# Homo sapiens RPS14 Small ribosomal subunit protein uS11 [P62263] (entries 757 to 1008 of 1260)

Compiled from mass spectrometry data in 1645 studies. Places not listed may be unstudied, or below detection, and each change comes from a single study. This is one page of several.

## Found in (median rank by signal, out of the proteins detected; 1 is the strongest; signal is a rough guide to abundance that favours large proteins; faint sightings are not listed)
craniopharyngioma: #890 of 3600 (1 study)
cancer-associated fibroblasts: #1200 of 6700 (2 studies)
anus: #760 of 2600 (1 study)
adipose tissue mast cells: #830 of 3000 (1 study)
sensorimotor cortex: #860 of 3200 (1 study)
lymphoblastoid cells: #920 of 3600 (2 studies, 770 to 1100)
fibroblasts (Homo sapiens with Murine respirovirus): #1300 of 7300 (1 study)
skeletal muscle: #710 of 2100 (16 studies, middle half 590 to 880)
mitral valve: #840 of 3000 (1 study)
HCCLM3 cells: #1200 of 5800 (1 study)
Panc 10.05 cells: #1200 of 5500 (1 study)
outer annulus fibrosus: #620 of 1500 (1 study)
meninges: #850 of 2800 (2 studies, 810 to 880)
middle temporal gyrus: #920 of 3200 (1 study)
hepatocyte-like cells: #930 of 3300 (1 study)
liver microtissues: #590 of 1300 (1 study)
tear fluid: #860 of 2700 (6 studies, 340 to 1400)
carotid atherosclerotic plaque: #920 of 3000 (2 studies, 820 to 1000)
nasal mucosa: #830 of 2400 (2 studies, 290 to 1400)
placenta: #770 of 2100 (2 studies, 550 to 980)
iPSC-derived neural stem cells (Homo sapiens with Dengue virus): #660 of 1500 (1 study)
HLE-B3 cells: #1200 of 4600 (1 study)
neutrophils: #920 of 2900 (5 studies, 380 to 1600)
retina: #1100 of 4100 (2 studies, 730 to 1500)
A549-hACE2 cells (Homo sapiens with Severe acute respiratory syndrome coronavirus 2): #1400 of 6700 (1 study)
osteoblasts: #1400 of 7100 (1 study)
A549-hACE2 cells: #1400 of 6700 (1 study)
GP2d cells: #1300 of 6200 (1 study)
ovarian clear cell carcinoma cells: #1300 of 6100 (1 study)
olfactory mucosa: #990 of 3300 (1 study)
VM-Cub-1 cells: #840 of 2400 (1 study)
gastric tumor tissue: #670 of 1500 (1 study)
kidney tubular epithelial cells: #1700 of 9200 (1 study)
SW1990 cells: #1500 of 7000 (1 study)
giant cell tumor of bone cells: #1500 of 7000 (1 study)
adrenal medulla: #880 of 2400 (1 study)
differentiated neural progenitor cells: #1400 of 5900 (1 study)
hippocampus: #1200 of 4100 (4 studies, 600 to 1400)
cancer cell lines: #1500 of 6900 (2 studies, 1200 to 1800)
mammary epithelial and breast cancer cell lines: #1200 of 4300 (1 study)
1BR3-hTERT cells: #1600 of 7400 (1 study)
BT-549 cells: #1400 of 5900 (4 studies, 150 to 1800)
left atrial appendage: #860 of 2200 (1 study)
thrombus: #880 of 2300 (1 study)
blood neutrophils: #1100 of 3800 (9 studies, middle half 690 to 1200)
parietal cortex: #1100 of 3700 (1 study)
HFFF2 cells (Homo sapiens with Human betaherpesvirus 5): #1500 of 6800 (1 study)
Hs68 cells: #630 of 1200 (1 study)
left atrium: #1400 of 5300 (1 study)
LS1034 cells: #1700 of 7900 (1 study)
cerebellum: #1100 of 3700 (5 studies, 550 to 1700)
osteosarcoma cells: #1600 of 7100 (1 study)
SNU-C5 cells (Homo sapiens with Escherichia coli): #1800 of 9100 (1 study)
Hep3B2.1-7 cells: #1600 of 6600 (1 study)
infrarenal aorta: #920 of 2300 (1 study)
GSC456 glioblastoma stem cells: #1600 of 7000 (1 study)
NALM-6 cells: #1700 of 8100 (1 study)
ocular surface: #770 of 1600 (1 study)
iPSC-derived astrocytes (Homo sapiens with JC polyomavirus): #1700 of 7600 (1 study)
3D intestinal model: #630 of 1100 (1 study)
SUIT-2.028 cells: #810 of 1700 (1 study)
MRC-5 cells (Homo sapiens with Simian adenovirus Y25 with Severe acute respiratory syndrome coronavirus 2): #1500 of 5900 (1 study)
urothelial cells: #1700 of 7500 (1 study)
urothelial cells (Homo sapiens with BK polyomavirus): #1700 of 7500 (1 study)
K029A cells: #1600 of 6600 (1 study)
ABC-1 cells: #1200 of 3300 (1 study)
midbrain organoids: #1300 of 4400 (2 studies, 1300 to 1400)
uterine fluid: #990 of 2400 (1 study)
soleus muscle: #1400 of 4700 (2 studies, 550 to 2200)
occipital cortex: #1300 of 3800 (1 study)
skull: #1300 of 4200 (2 studies, 1200 to 1400)
chorionic villi: #690 of 1100 (2 studies, 450 to 930)
proximal tubular epithelial cells: #1600 of 6400 (1 study)
right atrium: #1500 of 5200 (2 studies, 1200 to 1800)
HCA2 fibroblasts: #910 of 2000 (1 study)
SNU-C5 cells: #1800 of 8000 (1 study)
HFFF-TERT fibroblasts (Homo sapiens with Human betaherpesvirus 5): #1700 of 7000 (2 studies, 1500 to 1900)
iris: #1100 of 2800 (1 study)
heart left ventricle: #1200 of 3100 (5 studies, 820 to 2700)
medulla oblongata: #1100 of 2900 (1 study)
temporal cortex: #1400 of 4800 (2 studies, 800 to 2100)
frontal cortex: #1300 of 3700 (5 studies, 880 to 2700)
NCM460 cells: #780 of 1300 (1 study)
T2 cells: #1500 of 4700 (1 study)
MCF7 and T47D cells: #1900 of 7400 (1 study)
3D intestinal model (Homo sapiens with Entamoeba histolytica): #760 of 1200 (1 study)
renal proximal tubular epithelial cells: #1900 of 7500 (1 study)
gastric tumor stroma: #850 of 1500 (1 study)
HFFF2 cells: #1800 of 6700 (1 study)
renal proximal tubular epithelial cells (Homo sapiens with BK polyomavirus): #1900 of 7500 (1 study)
intervertebral disc: #830 of 1400 (1 study)
motor cortex: #1200 of 3000 (1 study)
femoral artery: #1400 of 3600 (1 study)
epiretinal membrane: #790 of 1200 (1 study)
testis: #1500 of 3900 (2 studies, 900 to 2000)
NCI-H1568 cells: #2000 of 7200 (1 study)
temporal lobe: #1500 of 3800 (1 study)
THP-1 macrophages (Homo sapiens with Vaccinia virus): #2000 of 7200 (1 study)
prostate: #1200 of 2500 (3 studies, 380 to 1200)
skeletal muscle fibers: #1200 of 2300 (6 studies, 770 to 1500)
fibroblasts (Homo sapiens with Human betaherpesvirus 5): #2100 of 6900 (1 study)
blood: #1500 of 3400 (1 study)
right atrial appendage: #1600 of 3900 (1 study)
drain fluid: #970 of 1500 (1 study)
MDA-MB-231-LM2 cells: #1900 of 5600 (1 study)
oocytes: #1100 of 1900 (1 study)
HFFF-TERT fibroblasts (Homo sapiens with human cytomegalovirus): #2000 of 5800 (1 study)
liver spheroids: #1600 of 3700 (2 studies, 860 to 2300)
iPSC-derived neural cells: #2400 of 8300 (1 study)
white matter: #1600 of 3600 (3 studies, 890 to 3300)
SW1710 cells: #1400 of 2500 (1 study)
dorsolateral prefrontal cortex: #1500 of 2800 (1 study)
MEL202 R625G-DEG cells: #2400 of 7900 (1 study)
RC-K8 cells: #2500 of 7800 (1 study)
prefrontal cortex: #1100 of 1600 (3 studies, 890 to 1900)
kidney tubulointerstitium: #2300 of 6800 (1 study)
CHME3 cells: #1800 of 3800 (1 study)
iPSC-derived neuronal cells: #2600 of 7600 (1 study)
carotid artery: #1400 of 2200 (1 study)
cervical squamous cell carcinoma cells: #2400 of 6300 (1 study)
premotor cortex: #1800 of 3700 (1 study)
SCC13 cells: #2100 of 4400 (1 study)
sputum: #1700 of 2600 (1 study)
mesangial cells: #2800 of 6800 (1 study)
LM2 cells: #3000 of 7400 (1 study)
OCI-Ly1 cells: #3200 of 7900 (1 study)
HFF cells infected with parasites (Toxoplasma gondii with Homo sapiens): #2400 of 4000 (1 study)
T-ALL cells: #2600 of 4800 (2 studies, 440 to 4700)
low-grade serous ovarian cancer cells: #2300 of 3400 (1 study)
NCI-H929 cells: #3600 of 8500 (1 study)
JJN-3 cells: #3700 of 8400 (1 study)
synovial membrane: #3600 of 7000 (1 study)
retinal pigment epithelium: #3800 of 7100 (1 study)
iPSC-derived retinal pigment epithelium: #4400 of 7600 (1 study)
MFM223 and MDA-MB-231 cells: #4300 of 6900 (1 study)

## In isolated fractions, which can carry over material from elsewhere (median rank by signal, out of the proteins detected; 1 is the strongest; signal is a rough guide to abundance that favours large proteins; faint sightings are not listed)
Expi293F cells, ribosomes: #1 of 410 (1 study)
Huh7 cells, polysomes (Homo sapiens with Poliovirus): #2 of 990 (1 study)
Huh7 cells, polysomes: #2 of 990 (1 study)
Huh7 cells, polysomes (Homo sapiens with Zika virus): #2 of 960 (1 study)
Huh7 cells, polysomes (Homo sapiens with Dengue virus): #2 of 880 (1 study)
HPDE6-C7 cells, cell-derived extracellular matrix: #5 of 570 (1 study)
HEK293F cells, sucrose cushion pellet: #11 of 2000 (1 study)
HEK293 cells, polysome fractions 11-20: #14 of 2300 (1 study)
BEAS-2B cells, cytoplasm: #21 of 3800 (1 study)
HEK293 cells, polysome fractions 9-10: #19 of 2900 (1 study)
mammary epithelial cells, ribosomes: #12 of 880 (1 study)
iPSC-derived cardiac fibroblast matrix, decellularized extracellular matrix: #34 of 5700 (1 study)
HEK293F cells, microsomes: #28 of 3500 (1 study)
umbilical vein endothelial cells, mitochondria (Homo sapiens with Acinetobacter baumannii): #25 of 2600 (1 study)
HEK293F cells, cytosol: #29 of 2900 (1 study)
melanoma cells, 40S ribosomal subunits: #12 of 460 (1 study)
MDA-MB-231 cells, membranes: #37 of 4300 (1 study)
NGP cells, plasma membrane: #45 of 5500 (1 study)
fibroblasts, ribosomes: #13 of 400 (1 study)
MDA-MB-231 cells, cytosol: #45 of 4200 (1 study)
AC16 cells, extracellular vesicles: #32 of 2000 (1 study)
IMR-90 cells, insoluble fraction: #69 of 7300 (1 study)
engineered vascular tissue, ECM-enriched extract (guanidine): #75 of 7800 (1 study)
UM-UC-3 cells, extracellular matrix: #24 of 650 (1 study)
MDA-MB-231 cells, nucleus: #65 of 4600 (1 study)
foreskin fibroblasts, cytoplasm: #78 of 5900 (1 study)
melanoma cells, 60S ribosomal subunits: #15 of 200 (1 study)
activated naive B cells, cytoplasm: #26 of 560 (1 study)
melanoma cells, 80S monosomes: #18 of 250 (1 study)
J82 cells, extracellular matrix: #24 of 430 (1 study)
virions (Zaire ebolavirus with Homo sapiens): #68 of 3300 (1 study)
T24 cells, extracellular matrix: #35 of 880 (1 study)
umbilical vein endothelial cells, mitochondria: #65 of 2900 (1 study)
apoptotic bodies, extracellular vesicles: #59 of 2200 (1 study)
myeloma plasma cells, cell surface: #59 of 2000 (1 study)
induced pluripotent stem cells, mitochondria-enriched membranes: #79 of 3300 (1 study)
A549 cells, early endosomes (Homo sapiens with Influenza A virus): #120 of 7400 (1 study)
Kelly cells, plasma membrane: #84 of 3400 (1 study)
HEK293 cells, Sarkosyl-soluble fraction: #86 of 3300 (1 study)
ARH-77 cells, cell surface: #76 of 2500 (1 study)
SH-SY5Y cells, plasma membrane: #120 of 4600 (1 study)
U2OS cells, microtubule-enriched residue: #93 of 2800 (1 study)
BV-173 cells, cell surface: #89 of 2500 (1 study)
L363 cells, cell surface: #98 of 3000 (1 study)
BLaER1 cells, chromatin: #120 of 4800 (1 study)
fibroblasts, mitochondria-enriched membranes: #100 of 3100 (1 study)
HEK293T cells, microsomes: #150 of 6400 (1 study)
U2OS cells, mitochondria-enriched membranes: #110 of 3900 (1 study)
HEK293F cells, cytoplasm: #140 of 5700 (1 study)
HEK293 cells, nucleoplasm: #120 of 3700 (2 studies, 93 to 140)
dermal fibroblasts, extracellular matrix: #76 of 1400 (1 study)
16HBE14o- cells, microvesicles: #130 of 3800 (1 study)
HCT116 cells, nucleoli: #65 of 970 (1 study)
EBV B lymphoblastoid cells, cell surface: #110 of 2700 (1 study)
RPMI 8226 cells, cell surface: #120 of 2900 (2 studies, 98 to 140)
MCF-7 cells, extracellular vesicles: #100 of 2100 (3 studies, 94 to 300)
KOPN-8 cells, cell surface: #100 of 2100 (1 study)
BEL-1 cells, cell surface: #110 of 2300 (1 study)
HEK293 cells, chromatin: #160 of 4500 (1 study)
SEM cells, cell surface: #120 of 2400 (1 study)
HEK293 cells, cytosol: #140 of 3500 (1 study)
endothelial cells, extracellular vesicles: #80 of 1100 (1 study)
AMO-1 cells, cell surface: #120 of 2600 (3 studies, 85 to 180)
HAP1 cells, mitochondria: #130 of 2700 (1 study)
HEK293 cells, extracellular vesicles: #69 of 770 (1 study)
MCF7 cells, cytosol: #71 of 810 (1 study)
trophectoderm stem cells, nanovesicles: #120 of 2100 (1 study)
HL-60 cells, nucleus: #110 of 1900 (1 study)
SK-OV-3 cells, extracellular vesicles: #90 of 1200 (1 study)
TOM-1 cells, cell surface: #130 of 2300 (1 study)
engineered vascular tissue, soluble extract: #240 of 8100 (1 study)
rhabdomyosarcoma cells, membranes: #180 of 4500 (1 study)
HEK293 cells, exported nanoparticle-condensate complexes: #140 of 2500 (1 study)
NLF cells, plasma membrane: #180 of 4300 (1 study)
vascular smooth muscle cells, extracellular vesicles: #130 of 2300 (2 studies, 87 to 180)
foreskin fibroblasts, nucleus: #190 of 4500 (1 study)
NBL-S cells, plasma membrane: #190 of 4800 (1 study)
A549 cells, late endosomes (Homo sapiens with Influenza A virus): #250 of 7200 (1 study)
IMR-5 cells, plasma membrane: #200 of 4500 (1 study)
HCT116 cells, cytoplasm: #170 of 3200 (1 study)
SH-SY5Y cells, cell surface: #140 of 2300 (1 study)
NCCIT cells, membranes: #180 of 3400 (1 study)
substantia nigra, neuromelanin granules: #130 of 1800 (1 study)
RS4;11 cells, cell surface: #160 of 2600 (1 study)
H1299 cells, nuclear inclusions: #180 of 3300 (1 study)
kidney organoids, extracellular matrix: #190 of 3500 (1 study)
HEK293F cells, nucleus: #230 of 5100 (1 study)
kidney organoids, cellular fraction: #210 of 4100 (1 study)
HEK293T cells, SDS-insoluble fraction: #57 of 280 (1 study)
MCF7 cells, nucleus: #110 of 980 (1 study)
REH cells, cell surface: #170 of 2300 (1 study)
SK-N-AS cells, plasma membrane: #240 of 4400 (1 study)
SUP-B15 cells, cell surface: #180 of 2300 (1 study)
MM.1S cells, cell surface: #200 of 2900 (1 study)
16HBE14o- cells, microvesicles (Homo sapiens with Mycobacteroides abscessus): #250 of 4500 (1 study)
SK-N-BE(2)-C cells, plasma membrane: #260 of 4900 (1 study)
KG-1a cells, SMA-resistant membranes: #210 of 2700 (1 study)
T128 cells, cell surface: #210 of 2800 (1 study)
liver, microsomes: #250 of 3800 (1 study)
U937 cells, culture medium: #190 of 2100 (1 study)
U2OS cells, nucleus: #200 of 2300 (2 studies, 160 to 250)
HD-MB03 cells, nucleus: #190 of 2200 (1 study)
C-33 A cells, cytoplasm: #200 of 2300 (1 study)
RPE-1 cells, cell-derived extracellular matrix: #160 of 1200 (1 study)
SU-DHL-5 cells, chromatin: #260 of 3400 (1 study)
activated naive B cells, organelles: #100 of 470 (1 study)
NB-EBC1 cells, plasma membrane: #330 of 5000 (1 study)
U2OS cells, chromatin: #280 of 3600 (2 studies, 180 to 390)
BEAS-2B cells, nucleus: #280 of 3600 (1 study)
SW1353 cells, ribosomes: #91 of 360 (1 study)
HCT116 cells, extracellular vesicles: #210 of 1800 (1 study)
HEK293T cells, FUS droplets: #240 of 2400 (1 study)
liver, RIPA-insoluble fraction: #190 of 1600 (1 study)
HCT116 cells, nucleus: #290 of 3500 (3 studies, 240 to 1000)
SH-SY5Y cells, extracellular neuromelanin-like granules: #210 of 1900 (1 study)
Expi293F cells, extracellular vesicles: #260 of 2900 (1 study)
cerebral cortex, microvessels: #390 of 6100 (1 study)